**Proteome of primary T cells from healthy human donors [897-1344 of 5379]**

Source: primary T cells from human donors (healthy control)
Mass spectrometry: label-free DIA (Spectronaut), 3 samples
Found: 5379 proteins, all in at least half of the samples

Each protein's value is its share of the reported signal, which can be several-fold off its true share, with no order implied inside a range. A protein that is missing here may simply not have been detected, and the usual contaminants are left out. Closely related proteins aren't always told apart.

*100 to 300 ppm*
gene name	protein id
ACIN1	Q9UKV3
AHSA1	O95433
APOL2	Q9BQE5
ARF4	P18085
ARPP19	P56211
CAPRIN1	Q14444
CCDC22	O60826
CD2	P06729
CD5	P06127
CHMP4A	Q9BY43
CLTB	P09497
CNPY2	Q9Y2B0
COPE	O14579
CPNE3	O75131
CTSS	P25774
DCK	P27707
DDT	P30046
DNM2	P50570
EIF3K	Q9UBQ5
FAM107B	Q9H098
FAM98B	Q52LJ0
GLOD4	Q9HC38
GMPS	P49915
HADH	Q16836
HLA-DPA1	P20036
IDH1	O75874
INPP5D	Q92835
KIF2A	O00139
LAMP1	P11279
LIMD2	Q9BT23
LONP1	P36776
MAD2L1	Q13257
MOB1B/MOB1A	Q7L9L4
NDUFS1	P28331
PCMT1	P22061
PGM2	Q96G03
PICALM	Q13492
PNN	Q9H307
PPP1R18	Q6NYC8
PPP3CA	Q08209
PRPF8	Q6P2Q9
RAB27A	P51159
RAB6A	P20340
RAB8B	Q92930
RARS1	P54136
RNPS1	Q15287
RTRAF	Q9Y224
SASH3	O75995
SDHB	P21912
SEC24C	P53992
SH3KBP1	Q96B97
SMAP2	Q8WU79
SMC3	Q9UQE7
SMC4	Q9NTJ3
SPCS1	Q9Y6A9
STING1	Q86WV6
STK26	Q9P289
STK4	Q13043
SUCLG2	Q96I99
SUGT1	Q9Y2Z0
TMED2	Q15363
TOP2A	P11388
TRAF3IP3	Q9Y228
TSN	Q15631
UBLCP1	Q8WVY7
UQCRC2	P22695

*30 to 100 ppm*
gene name	accession
ABCF1	Q8NE71
ACTL6A	O96019
ACTR1A	P61163
ACTR1B	P42025
ADA2	Q9NZK5
ADAR	P55265
ADD3	Q9UEY8
ADGRE5	P48960
ADSL	P30566
ADSS2	P30520
AGPS	O00116
AIMP1	Q12904
AK3	Q9UIJ7
AKR7A2	O43488
ALDH18A1	P54886
ANKRD44	Q8N8A2
AP2A1	O95782
AP3B1	O00203
APAF1	O14727
APBB1IP	Q7Z5R6
APOBEC3G	Q9HC16
ARGLU1	Q9NWB6
ARHGAP15	Q53QZ3
ARHGAP30	Q7Z6I6
ARHGEF6	Q15052
ARL8A	Q96BM9
ARL8B	Q9NVJ2
ARRB2	P32121
ATOX1	O00244
ATP2B1	P20020
ATP2B4	P23634
ATP5ME	P56385
ATXN2L	Q8WWM7
BANF1	O75531
BCLAF1	Q9NYF8
BLVRA	P53004
BTF3	P20290
C11orf98	E9PRG8
CAD	P27708
CALU	O43852
CARS1	P49589
CASP1	P29466
CBR3	O75828
CD247	P20963
CD3G	P09693
CD58	P19256
CD59	P13987
CD70	P32970
CD99	P14209
CGGBP1	Q9UFW8
CHCHD3	Q9NX63
CHORDC1	Q9UHD1
CIAPIN1	Q6FI81
CKAP4	Q07065
CLINT1	Q14677
CLPP	Q16740
CLU	P10909
CMPK1	P30085
CNP	P09543
COPS3	Q9UNS2
COPS4	Q9BT78
CPNE1	Q99829
CRKL	P46109
CRYZ	Q08257
CSDE1	O75534
CSNK2A1	P68400
CSRP1	P21291
CST7	O76096
CSTF2	P33240
CTBP1	Q13363
CTPS1	P17812
CTSB	P07858
CTSH	P09668
CYB5R3	P00387
CYBA	P13498
CYCS	P99999
CYFIP1	Q7L576
DBT	P11182
DCPS	Q96C86
DCTN1	Q14203
DDX19B	Q9UMR2
DDX23	Q9BUQ8
DDX39B	Q13838
DDX46	Q7L014
DENR	O43583
DGKA	P23743
DHRS7	Q9Y394
DIABLO	Q9NR28
DNAJA1	P31689
DNAJB1	P25685
DNAJC8	O75937
DNASE2	O00115
DNMT1	P26358
DOCK10	Q96BY6
DPM1	O60762
DPP7	Q9UHL4
DYNC1I2	Q13409
DYNC1LI1	Q9Y6G9
DYNLL1	P63167
ECHS1	P30084
ECI1	P42126
EHD3	Q9NZN3
EHD4	Q9H223
EIF1AX	P47813
EIF1B/EIF1	O60739
EIF3M	Q7L2H7
EIF4E	P06730
EIF4G2	P78344
ELOB	Q15370
ELOC	Q15369
EML2	O95834
ERAP1	Q9NZ08
ESYT2	A0FGR8
FAM120A	Q9NZB2
FARSA	Q9Y285
FARSB	Q9NSD9
FAU	P62861
FDXR	P22570
FKBP2	P26885
FKBP5	Q13451
FKBP8	Q14318
FTH1	P02794
FTL	P02792
FUT8	Q9BYC5
FXR2	P51116
FYB1	O15117
G3BP2	Q9UN86
GALK1	P51570
GCLM	P48507
GCN1	Q92616
GET3	O43681
GFPT1	Q06210
GFUS	Q13630
GGCT	O75223
GGH	Q92820
GIMAP1	Q8WWP7
GMPR2	Q9P2T1
GNAI3	P08754
GNS	P15586
GOLGA3	Q08378
GOT1	P17174
GRK2	P25098
GRPEL1	Q9HAV7
GSPT1	P15170
GSS	P48637
GTF2I	P78347
GTPBP4	Q9BZE4
HAGH	Q16775
HAT1	O14929
HDGFL2	Q7Z4V5
HDGFL3	Q9Y3E1
HEBP2	Q9Y5Z4
HK2	P52789
HMOX2	P30519
HSD17B4	P51659
HTATSF1	O43719
HUWE1	Q7Z6Z7
IDI1	Q13907
ISOC1	Q96CN7
ITGB7	P26010
JPT2	Q9H910
KIF5B	P33176
LAMP2	P13473
LETM1	O95202
LNPEP	Q9UIQ6
LPXN	O60711
LRRC47	Q8N1G4
LRRFIP2	Q9Y608
LSM4	Q9Y4Z0
LSM6	P62312
LSM8	O95777
LYAR	Q9NX58
MACF1	Q9UPN3
MAGT1	Q9H0U3
MAPK1	P28482
MARS1	P56192
MBD2	Q9UBB5
MBOAT7	Q96N66
MLEC	Q14165
MRPL12	P52815
MRTO4	Q9UKD2
MTA3	Q9BTC8
MTCH2	Q9Y6C9
MTHFD2	P13995
MYCBP	Q99417
NAA15	Q9BXJ9
NAE1	Q13564
NAGK	Q9UJ70
NAT10	Q9H0A0
NCAPD2	Q15021
NCKAP1L	P55160
NDUFA10	O95299
NDUFA13	Q9P0J0
NDUFA8	P51970
NDUFB11	Q9NX14
NECAP2	Q9NVZ3
NFKB1	P19838
NIBAN2	Q96TA1
NIPSNAP1	Q9BPW8
NMT1	P30419
NOP2	P46087
NPC2	P61916
NQO1	P15559
NRAS	P01111
NSF	P46459
NSFL1C	Q9UNZ2
NUDT1	P36639
NUP205	Q92621
NUP93	Q8N1F7
NUTF2	P61970
OAS2	P29728
OPTN	Q96CV9
OSTF1	Q92882
PARP9	Q8IXQ6
PAXX	Q9BUH6
PBDC1	Q9BVG4
PBXIP1	Q96AQ6
PCYT1A	P49585
PDCD5	O14737
PFDN1	O60925
PFDN2	Q9UHV9
PFDN4	Q9NQP4
PFDN6	O15212
PGAM5	Q96HS1
PGLS	O95336
PGRMC2	O15173
PHF5A	Q7RTV0
PISD	Q9UG56
PITPNB	P48739
PLPBP	O94903
PLS1	Q14651
POLR2H	P52434
PPA2	Q9H2U2
PPID	Q08752
PPIH	O43447
PPM1G	O15355
PPP1CC	P36873
PPP1R12A	O14974
PPP1R2	P41236
PPP1R7	Q15435
PPP2R2A	P63151
PPP5C	P53041
PPP6R1	Q9UPN7
PPP6R2	O75170
PPT1	P50897
PRDX4	Q13162
PREP	P48147
PRKCA	P17252
PRMT5	O14744
PRP4K	Q13523
PRPF31	Q8WWY3
PRPF6	O94906
PRPS1	P60891
PRPSAP2	O60256
PRRC2C	Q9Y520
PSMD5	Q16401
PSMD7	P51665
PSME3	P61289
PSPH	P78330
PTPA	Q15257
PTPN7	P35236
PXN	P49023
QARS1	P47897
RAB21	Q9UL25
RAB2A	P61019
RAB35	Q15286
RAB8A	P61006
RAC1	P63000
RAD21	O60216
RAD23A	P54725
RAD50	Q92878
RALB	P11234
RANGAP1	P46060
RAVER1	Q8IY67
RBM12	Q9NTZ6
RBM22	Q9NW64
RBM25	P49756
RBM3	P98179
RFC2	P35250
RNPEP	Q9H4A4
ROCK2	O75116
RPA1	P27694
RPA2	P15927
RPA3	P35244
RRAS2	P62070
RRBP1	Q9P2E9
RRM2	P31350
RSL1D1	O76021
RSU1	Q15404
RTCA	O00442
SAE1	Q9UBE0
SAFB2	Q14151
SARS1	P49591
SART3	Q15020
SDHA	P31040
SEC11A	P67812
SEC23A	Q15436
SEC23B	Q15437
SEC31A	O94979
SELPLG	Q14242
SIPA1	Q96FS4
SLC12A5	Q9H2X9
SLC16A1	P53985
SLC25A1	P53007
SLC25A11	Q02978
SLC25A24	Q6NUK1
SLFN5	Q08AF3
SLK	Q9H2G2
SMAP	O00193
SMC1A	Q14683
SMC2	O95347
SNRPB2	P08579
SNRPC	P09234
SNU13	P55769
SNX1	Q13596
SNX2	O60749
SNX6	Q9UNH7
SPCS2	Q15005
SPCS3	P61009
SRM	P19623
SRP68	Q9UHB9
SRPRB	Q9Y5M8
SRRM2	Q9UQ35
SRSF10	O75494
SRSF5	Q13243
SRSF9	Q13242
STAT3	P40763
STAT5A	P42229
STIM1	Q13586
STOM	P27105
STRAP	Q9Y3F4
STXBP2	Q15833
SUCLG1	P53597
SYNGR2	O43760
TCOF1	Q13428
TIA1	P31483
TIAL1	Q01085
TMED5	Q9Y3A6
TMX3	Q96JJ7
TMX4	Q9H1E5
TOMM20	Q15388
TOMM22	Q9NS69
TOMM40	O96008
TOP2B	Q02880
TPD52L2	O43399
TPP2	P29144
TPR	P12270
TRA2B	P62995
TRAC	P01848
TRADD	Q15628
TRAPPC3	O43617
TRBC1	P01850
TRIM25	Q14258
TRIP10	Q15642
TRIR	Q9BQ61
TXNDC12	O95881
TXNDC17	Q9BRA2
TXNDC5	Q8NBS9
TYMP	P19971
UBA6	A0AVT1
UBE2M	P61081
UBQLN1	Q9UMX0
UBTF	P17480
UBXN1	Q04323
UCHL5	Q9Y5K5
UFC1	Q9Y3C8
UFM1	P61960
UPF1	Q92900
UQCRB	P14927
UQCRC1	P31930
USO1	O60763
USP7	Q93009
VAPB	O95292
VASP	P50552
VBP1	P61758
VPS29	Q9UBQ0
VPS4B	O75351
VRK1	Q99986
VTA1	Q9NP79
WASF2	Q9Y6W5
XPNPEP1	Q9NQW7
XPO7	Q9UIA9